Uncharacterized protein (HNRNPH3) in Gallus gallus

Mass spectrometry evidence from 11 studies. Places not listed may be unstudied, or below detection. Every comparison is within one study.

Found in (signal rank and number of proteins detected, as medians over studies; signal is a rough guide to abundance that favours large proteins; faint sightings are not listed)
- chondrogenic micromass culture  rank 37 of 5900 (1 study)
- midbrain  rank 100 of 5800 (1 study)
- DT40 cells  rank 160 of 5100 (2 studies, 91 to 230)
- embryonic fibroblasts  rank 120 of 2300 (1 study)
- brain  rank 260 of 6300 (1 study)
- skeletal muscle  rank 140 of 1000 (1 study)
- bursa of Fabricius (Gallus gallus with Reticuloendotheliosis virus)  rank 360 of 5600 (1 study)
- liver  rank 510 of 3300 (2 studies, 310 to 700)
- breast muscle  rank 510 of 1300 (1 study)

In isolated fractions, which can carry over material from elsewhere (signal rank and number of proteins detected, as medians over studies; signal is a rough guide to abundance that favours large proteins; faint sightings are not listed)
- DT40 cells, chromatin  rank 120 of 4200 (1 study)

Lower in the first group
- chondrogenic micromass cultures from chicken embryonic limb bud chondroprogenitor cells; day 15 vs day 1 of chondrogenic culture: 4× (n=3)
- chondrogenic micromass cultures from chicken embryonic limb bud chondroprogenitor cells; day 6 vs day 1 of chondrogenic culture: 3.1× (n=3)

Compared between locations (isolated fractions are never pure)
- Gallus gallus embryo cells; migrasomes (collagen) vs cell body: 2.5× lower (n=3)
- Gallus gallus embryo cells; migrasomes (trypsin) vs cell body: 2.3× lower (n=2)